**FACT complex subunit SSRP1 (SSRP1) in Homo sapiens (entries 1 to 288 of 1153)**

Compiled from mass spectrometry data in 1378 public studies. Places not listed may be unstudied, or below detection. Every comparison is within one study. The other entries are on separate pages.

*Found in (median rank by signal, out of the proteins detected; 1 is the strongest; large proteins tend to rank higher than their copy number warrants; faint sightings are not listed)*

Mast97 cells; rank 99 of 8700 (1 study)
MAST109 cells; rank 110 of 8700 (1 study)
KCNR cells; rank 120 of 8700 (1 study)
Flp-In T-REx 293 cells; rank 140 of 8300 (1 study)
cervical squamous cell carcinoma cells; rank 160 of 6300 (1 study)
proximal tubular epithelial cells; rank 190 of 6400 (1 study)
OV231 cells; rank 220 of 7200 (1 study)
ventricular zone; rank 130 of 2600 (1 study)
PEO1 cells; rank 210 of 6300 (1 study)
LUHMES cells; rank 180 of 4700 (2 studies, 100 to 260)
osteosarcoma cells; rank 230 of 7100 (1 study)
Hep3B2.1-7 cells; rank 220 of 6600 (1 study)
A673 cells; rank 210 of 5900 (2 studies, 150 to 280)
T-ALL cells; rank 190 of 4800 (2 studies, 110 to 280)
giant cell tumor of bone cells; rank 240 of 7000 (1 study)
RD cells (Homo sapiens with Enterovirus A71); rank 150 of 2600 (1 study)
SNU-C5 cells (Homo sapiens with Escherichia coli); rank 290 of 9100 (1 study)
IGROV1 cells; rank 220 of 5200 (1 study)
1321N1 cells; rank 330 of 11000 (1 study)
SNU-C5 cells; rank 280 of 8000 (1 study)
A549 cells (Homo sapiens with Human adenovirus C serotype 5); rank 240 of 5600 (1 study)
pluripotent stem cells; rank 240 of 5600 (1 study)
SH-SY5Y cells; rank 270 of 7100 (16 studies, middle half 170 to 380)
COR-L24 cells; rank 300 of 8500 (1 study)
PSN1 cells; rank 310 of 8900 (1 study)
Ewing sarcoma xenograft tumors (Homo sapiens with Mus musculus); rank 250 of 5600 (1 study)
PNT1A cells; rank 250 of 5300 (1 study)
CaOV3 cells; rank 240 of 5000 (1 study)
T2 cells; rank 240 of 4700 (1 study)
HMC3 cells; rank 310 of 8100 (2 studies, 280 to 340)
SEM cells; rank 310 of 8100 (1 study)
H1792 cells; rank 190 of 2900 (1 study)
1BR3-hTERT cells; rank 300 of 7400 (1 study)
KARPAS-45 cells; rank 200 of 3400 (1 study)
HAP1 cells; rank 300 of 7000 (12 studies, middle half 280 to 390)
D283 Med cells; rank 350 of 9600 (1 study)
ES-2 cells; rank 250 of 4800 (1 study)
NALM-6 cells; rank 330 of 8100 (1 study)
SK-N-SH cells; rank 210 of 3300 (1 study)
Merkel cell carcinoma xenograft tumor (Homo sapiens with Mus musculus); rank 380 of 11000 (1 study)
WaGa cells (Homo sapiens with Merkel cell polyomavirus); rank 240 of 4200 (1 study)
VM-Cub-1 cells; rank 180 of 2400 (1 study)
CHP-212 cells; rank 160 of 1900 (1 study)
A2780 cells; rank 320 of 7300 (3 studies, 150 to 420)
double-positive cells; rank 280 of 5800 (1 study)
neuroblastoma cells; rank 200 of 2700 (2 studies, 180 to 210)
trophectoderm-like cells; rank 350 of 8600 (1 study)
NCI-H660 cells; rank 370 of 9500 (1 study)
H441 cells; rank 330 of 7600 (3 studies, 220 to 380)
HPB-ALL cells; rank 220 of 3200 (1 study)
embryoid bodies; rank 330 of 7200 (1 study)
DAOY cells; rank 300 of 5900 (2 studies, 140 to 460)
SU.86.86 cells; rank 350 of 7900 (1 study)
A549 cells (Homo sapiens with Simian adenovirus Y25 with Severe acute respiratory syndrome coronavirus 2); rank 320 of 6400 (1 study)
stem cell-derived cerebral organoids; rank 300 of 5600 (1 study)
ALL-SIL cells; rank 230 of 3300 (1 study)
iPS cells; rank 230 of 3400 (5 studies, 160 to 660)
U1 cells (Homo sapiens with Human immunodeficiency virus 1); rank 320 of 6400 (1 study)
PEER cells; rank 240 of 3400 (1 study)
cultured cancer cells; rank 380 of 8300 (1 study)
LNCaP-abl cells; rank 180 of 1900 (1 study)
glioma stem cells; rank 350 of 7000 (3 studies, 300 to 520)
LOUCY cells; rank 250 of 3600 (1 study)
TEX cells; rank 350 of 6800 (1 study)
embryonic stem cells; rank 360 of 7100 (6 studies, 190 to 620)
HBLAK cells; rank 210 of 2400 (1 study)
CCRF-CEM cells; rank 260 of 3600 (1 study)
T-REx-293 cells; rank 360 of 7100 (2 studies, 230 to 500)
diffuse intrinsic pontine glioma cells; rank 220 of 2600 (1 study)
SK-MEL-147 cells; rank 390 of 8000 (1 study)
P12-ICHIKAWA cells; rank 250 of 3300 (1 study)
SK-N-SH cells (Homo sapiens with Japanese encephalitis virus); rank 250 of 3200 (1 study)
BPH1 cells; rank 170 of 1600 (1 study)
cancer cell lines; rank 370 of 6900 (2 studies, 300 to 440)
NIH:OVCAR-3 cells; rank 310 of 4900 (1 study)
DU145 cells; rank 350 of 6200 (2 studies, 88 to 620)
KBM-7 cells; rank 390 of 7500 (1 study)
293T cells (Homo sapiens with Severe acute respiratory syndrome coronavirus 2); rank 390 of 7600 (1 study)
293T cells; rank 330 of 5400 (2 studies, 260 to 400)
neurons; rank 340 of 5800 (1 study)
neural progenitor cells; rank 340 of 5700 (5 studies, 200 to 370)
iPSC-derived astrocytes (Homo sapiens with JC polyomavirus); rank 400 of 7600 (1 study)
JeKo-1 cells; rank 340 of 5500 (1 study)
SaOS-2 cells; rank 340 of 5400 (2 studies, 220 to 460)
SW620 cells; rank 330 of 5000 (6 studies, 250 to 2100)
HEK293T cells; rank 330 of 4900 (48 studies, middle half 270 to 450)
LM2 cells; rank 400 of 7400 (1 study)
Panc 10.05 cells; rank 350 of 5500 (1 study)
Jurkat cells; rank 360 of 5600 (19 studies, middle half 310 to 530)
induced pluripotent stem cells; rank 400 of 7000 (20 studies, middle half 320 to 490)
HUVEC-CS cells; rank 370 of 5900 (1 study)
SW48 cells; rank 280 of 3400 (1 study)
glioblastoma stem cells; rank 260 of 2900 (2 studies, 120 to 400)
HCT116 cells; rank 340 of 5100 (34 studies, middle half 260 to 440)
LN-229 cells; rank 260 of 2900 (1 study)
SW480 cells; rank 390 of 6500 (9 studies, middle half 320 to 560)
DLD-1 cells; rank 300 of 3800 (9 studies, middle half 290 to 440)
HEK293 Flp-In cells; rank 450 of 8400 (1 study)
SW1710 cells; rank 250 of 2500 (1 study)
MDA-MB-231-LM2 cells; rank 370 of 5600 (1 study)
RKO cells; rank 360 of 5200 (9 studies, middle half 280 to 400)
SK-N-SH cells (Homo sapiens with West Nile virus); rank 280 of 3200 (1 study)
N/TERT-1 keratinocytes; rank 420 of 6900 (1 study)
peripheral blood AML blasts; rank 380 of 5500 (1 study)
B-ALL cells; rank 220 of 1800 (1 study)
HSB-2 cells; rank 300 of 3300 (1 study)
KURAMOCHI cells; rank 370 of 5100 (1 study)
triple-negative breast cancer cells; rank 250 of 2300 (1 study)
EGI-1 cells; rank 400 of 5800 (1 study)
RS4;11 cells; rank 400 of 5800 (1 study)
CD4+ T cells; rank 370 of 5200 (4 studies, 110 to 610)
acute myeloid leukemia cells; rank 340 of 4300 (1 study)
Hs 578T cells; rank 390 of 5600 (2 studies, 310 to 470)
A549-hACE2 cells (Homo sapiens with Severe acute respiratory syndrome coronavirus 2); rank 430 of 6700 (1 study)
hCMEC/D3 cells; rank 390 of 5500 (2 studies, 300 to 470)
NT2-D1 cells; rank 360 of 4800 (1 study)
peripheral blood leukemia cells; rank 400 of 5600 (3 studies, 390 to 410)
SUP-T1 cells; rank 270 of 2700 (2 studies, 220 to 330)
Patu-T cells; rank 280 of 2800 (1 study)
iPSC-derived cardiac cells; rank 440 of 6800 (1 study)
MOLT-16 cells; rank 310 of 3400 (1 study)
H1299 cells; rank 450 of 7300 (3 studies, 380 to 2100)
SK-N-BE(2) cells (Homo sapiens with Human alphaherpesvirus 3); rank 400 of 5600 (1 study)
SW1990 cells; rank 440 of 7000 (1 study)
OVSAHO cells; rank 380 of 5000 (1 study)
medulloblastoma; rank 470 of 7700 (2 studies, 370 to 560)
NCI-H292 cells; rank 420 of 6000 (1 study)
pancreatic cancer cells; rank 430 of 6300 (3 studies, 190 to 680)
SW480 and SW620 cells; rank 330 of 3700 (1 study)
A549-hACE2 cells; rank 440 of 6700 (1 study)
SNU-423 cells; rank 440 of 6600 (1 study)
A549 cells (Homo sapiens with Influenza A virus); rank 460 of 7100 (4 studies, 320 to 760)
renal proximal tubular epithelial cells (Homo sapiens with BK polyomavirus); rank 470 of 7500 (1 study)
OVCAR-3 cells; rank 470 of 7300 (3 studies, 460 to 530)
DKFZ-BT66 cells; rank 420 of 5700 (1 study)
KYSE-270 cells; rank 500 of 8300 (1 study)
UM-UC-3 cells; rank 360 of 4100 (2 studies, 240 to 470)
colon cancer cells; rank 430 of 6100 (1 study)
NB1 cells; rank 500 of 8300 (2 studies, 410 to 600)
MM6 cells; rank 430 of 5900 (1 study)
HEK293T cells (Homo sapiens with Severe acute respiratory syndrome coronavirus 2); rank 400 of 5200 (1 study)
HEK293 cells; rank 400 of 5300 (54 studies, middle half 290 to 550)
A1847 cells; rank 370 of 4400 (1 study)
SK-MEL-2 cells; rank 450 of 6600 (1 study)
ME-1 cells; rank 420 of 5800 (1 study)
low-grade serous ovarian cancer cells; rank 320 of 3400 (1 study)
gastric cancer cell lines; rank 480 of 7500 (1 study)
HFFF-TERT fibroblasts (Homo sapiens with human cytomegalovirus); rank 430 of 5800 (1 study)
PLB-985 cells; rank 440 of 5900 (1 study)
C-28/I2 cells; rank 350 of 3800 (1 study)
HaCaT cells (Homo sapiens with Human alphaherpesvirus 1); rank 430 of 5800 (1 study)
CHLA-266 cells; rank 300 of 2700 (1 study)
C-33 A cells; rank 210 of 1400 (1 study)
fibroblasts (Homo sapiens with Human betaherpesvirus 5); rank 470 of 6900 (1 study)
peripheral blood leukocytes; rank 360 of 4100 (1 study)
JHOC-5 cells; rank 480 of 6900 (2 studies, 330 to 630)
MelJuSo cells; rank 410 of 5000 (2 studies, 370 to 450)
iPSC-derived podocytes; rank 340 of 3400 (1 study)
Expi293F cells; rank 340 of 3400 (1 study)
LNCaP AI cells; rank 480 of 6700 (1 study)
SeAx cells; rank 350 of 3500 (1 study)
hESC-derived organoids; rank 500 of 7200 (1 study)
iPSC-derived neurons; rank 480 of 6800 (6 studies, 100 to 1800)
renal proximal tubular epithelial cells; rank 510 of 7500 (1 study)
LPS141 cells; rank 480 of 6600 (1 study)
LS1034 cells; rank 520 of 7900 (1 study)
SUM159PT cells; rank 440 of 5600 (6 studies, 160 to 710)
Flp-In 293 cells; rank 520 of 7700 (1 study)
cerebral organoids; rank 440 of 5400 (9 studies, middle half 200 to 530)
NCM460 cells; rank 220 of 1300 (1 study)
A549 cells; rank 470 of 6200 (32 studies, middle half 390 to 660)
HL-60 cells; rank 410 of 4600 (6 studies, 140 to 1100)
HT-29 cells; rank 510 of 7100 (6 studies, 380 to 650)
BT-549 cells; rank 460 of 5900 (4 studies, 180 to 1000)
RC-K8 cells; rank 540 of 7800 (1 study)
tumor pericytes; rank 460 of 5600 (1 study)
NB4 cells; rank 430 of 4900 (2 studies, 410 to 440)
HepAD38 cells; rank 410 of 4400 (1 study)
Huh7 cells (Homo sapiens with MERS coronavirus); rank 510 of 6900 (1 study)
RPMI-8226 cells; rank 430 of 4900 (3 studies, 300 to 650)
LP-1 cells; rank 560 of 8100 (1 study)
OCI-AML5 cells; rank 480 of 5900 (1 study)
SCC-25 cells; rank 360 of 3300 (1 study)
EOL-1 cells; rank 480 of 5900 (1 study)
SK-BR-3 cells; rank 470 of 5600 (3 studies, 400 to 720)
MOLT-4 cells; rank 470 of 5600 (2 studies, 380 to 560)
iPSC-derived cardiomyocyte differentiation culture; rank 420 of 4400 (1 study)
urothelial cells (Homo sapiens with BK polyomavirus); rank 550 of 7500 (1 study)
cortical plate; rank 320 of 2600 (1 study)
MV4-11 cells; rank 510 of 6300 (6 studies, 380 to 960)
A375 cells; rank 480 of 5600 (16 studies, middle half 390 to 550)
OV81.2 cells; rank 540 of 7200 (1 study)
PeTa cells; rank 390 of 3700 (1 study)
1411H cells; rank 290 of 2100 (1 study)
Mono-Mac-6 cells; rank 500 of 6000 (1 study)
medulloblastoma tumor; rank 590 of 8300 (1 study)
SD-1 cells; rank 490 of 5700 (1 study)
EA.hy926 cells; rank 570 of 7900 (2 studies, 460 to 680)
THP-1 cells (Homo sapiens with Semliki Forest virus); rank 460 of 4900 (1 study)
ML-2 cells; rank 500 of 5800 (1 study)
KG-1a cells; rank 510 of 6000 (1 study)
CD34+ bone marrow cells; rank 420 of 4100 (1 study)
KG-1 cells; rank 510 of 6000 (1 study)
lung adenocarcinoma cells; rank 550 of 7100 (2 studies, 85 to 1000)
RD cells; rank 580 of 7700 (2 studies, 540 to 620)
U937 cells; rank 480 of 5400 (6 studies, 300 to 920)
HFE cells; rank 270 of 1700 (1 study)
hTERT RPE-1 cells; rank 560 of 7100 (3 studies, 470 to 1300)
22Rv1 cells; rank 480 of 5100 (8 studies, middle half 350 to 620)
92-1 cells; rank 360 of 2900 (1 study)
A549 cells (Homo sapiens with Influenza B virus); rank 490 of 5300 (1 study)
OCI-Ly1 cells; rank 600 of 7900 (1 study)
ACH-3P cells; rank 350 of 2600 (1 study)
iPSC-derived midbrain progenitor cells; rank 560 of 6700 (1 study)
stem cell-derived islets; rank 470 of 4700 (1 study)
TIG-3 cells; rank 560 of 6700 (1 study)
U2OS cells; rank 470 of 4800 (20 studies, middle half 390 to 770)
CD8+ CAR-T cells; rank 550 of 6400 (1 study)
BT-474 cells; rank 520 of 5800 (4 studies, 180 to 1100)
JJN-3 cells; rank 630 of 8400 (1 study)
neural stem cell spheroids; rank 350 of 2600 (1 study)
iPSC-derived neural cells; rank 630 of 8300 (1 study)
IMR-32 cells; rank 390 of 3200 (1 study)
NCI-H929 cells; rank 640 of 8500 (1 study)
MDA-MB-468 cells; rank 520 of 5600 (5 studies, 360 to 600)
HFFF-TERT fibroblasts; rank 580 of 6900 (2 studies, 560 to 600)
OMM2.3 cells; rank 400 of 3300 (1 study)
WM-266-4 cells; rank 350 of 2500 (1 study)
GP2d cells; rank 550 of 6200 (1 study)
urothelial cells; rank 610 of 7500 (1 study)
PC-3 and PC-3M cells; rank 360 of 2600 (1 study)
MEL202 R625G-DEG cells; rank 630 of 7900 (1 study)
HD-MB03 cells; rank 470 of 4300 (2 studies, 380 to 550)
pericytes; rank 580 of 6500 (1 study)
OKF6/TERT1 cells; rank 460 of 4100 (1 study)
pericytes (Homo sapiens with Human immunodeficiency virus 1 with Severe acute respiratory syndrome coronavirus 2); rank 580 of 6500 (1 study)
SET-2 cells; rank 560 of 5900 (1 study)
prostate cancer cells; rank 490 of 4500 (4 studies, 410 to 580)
MIA PaCa-2 cells; rank 520 of 5100 (13 studies, middle half 430 to 610)
SQ20B cells; rank 420 of 3200 (1 study)
NCI-H1975 cells; rank 540 of 5500 (2 studies, 530 to 560)
KMS-34 cells; rank 510 of 4700 (1 study)
OCI-AML3 cells; rank 490 of 4300 (3 studies, 380 to 500)
Caco-2 cells (Homo sapiens with Severe acute respiratory syndrome coronavirus 2); rank 530 of 5100 (4 studies, 360 to 660)
HEL92.1.7 cells; rank 570 of 5800 (1 study)
A549 cells (Homo sapiens with Severe acute respiratory syndrome coronavirus 2); rank 470 of 4100 (4 studies, 380 to 580)
midbrain organoids; rank 490 of 4400 (2 studies, 380 to 600)
SKOV3-IP1 cells; rank 590 of 6300 (1 study)
MKL-1 cells (Homo sapiens with Merkel cell polyomavirus); rank 470 of 3900 (1 study)
HFFF-TERT fibroblasts (Homo sapiens with Vaccinia virus); rank 620 of 6900 (2 studies, 600 to 650)
SK-N-SH cells (Homo sapiens with Severe acute respiratory syndrome coronavirus 2); rank 510 of 4600 (1 study)
Calu-3 cells (Homo sapiens with Severe acute respiratory syndrome coronavirus 2); rank 650 of 7400 (4 studies, 560 to 970)
MD55A3 cells; rank 660 of 7700 (1 study)
ACHN cells; rank 440 of 3400 (1 study)
HCCLM3 cells; rank 580 of 5800 (1 study)
BJ-5ta cells; rank 610 of 6400 (1 study)
urothelial tumoroids; rank 470 of 3800 (1 study)
DKFZ-BT40 cells; rank 570 of 5600 (1 study)
T24 cells; rank 500 of 4400 (4 studies, 330 to 1300)
naive pluripotent stem cells; rank 500 of 4300 (1 study)
enteroids; rank 610 of 6300 (1 study)
SF188 cells; rank 400 of 2800 (1 study)
Huh7 cells (Homo sapiens with SARS coronavirus); rank 620 of 6500 (1 study)
CD4+CCR6+ T cells; rank 540 of 5000 (1 study)
OVCAR-8 cells; rank 600 of 6000 (3 studies, 350 to 640)
MDA-MB-435 cells; rank 350 of 2000 (1 study)
BLM cells; rank 680 of 7700 (1 study)
SIG-M5 cells; rank 590 of 5800 (1 study)
SK-N-BE(2) cells; rank 630 of 6600 (2 studies, 340 to 920)
Huh7 cells; rank 650 of 6900 (13 studies, middle half 500 to 850)
OCI-AML2 cells; rank 570 of 5200 (2 studies, 540 to 590)
MM.1S cells; rank 590 of 5600 (8 studies, middle half 500 to 820)
UT-7 cells; rank 600 of 5900 (1 study)
naive T cells; rank 580 of 5400 (1 study)
OPM-2 cells; rank 710 of 8100 (1 study)
cortical organoids; rank 550 of 4800 (5 studies, 430 to 920)
A375R cells; rank 590 of 5600 (1 study)
ovarian clear cell carcinoma cells; rank 620 of 6100 (1 study)
AC16 cells; rank 640 of 6500 (2 studies, 470 to 810)
SCaBER cells; rank 580 of 5400 (1 study)
OECM-1 cells; rank 650 of 6700 (1 study)
NCI-H2030 cells; rank 600 of 5600 (2 studies, 580 to 620)
UPMD2 cells; rank 450 of 3200 (1 study)
iPSC-derived neuronal cells; rank 710 of 7600 (1 study)
iPSC-derived myoblasts; rank 610 of 5700 (1 study)
RPTEC/TERT1 cells; rank 470 of 3300 (2 studies, 450 to 490)
lymphoblastoid cells; rank 490 of 3600 (2 studies, 460 to 520)
colorectal cancer organoids; rank 640 of 6200 (3 studies, 560 to 1100)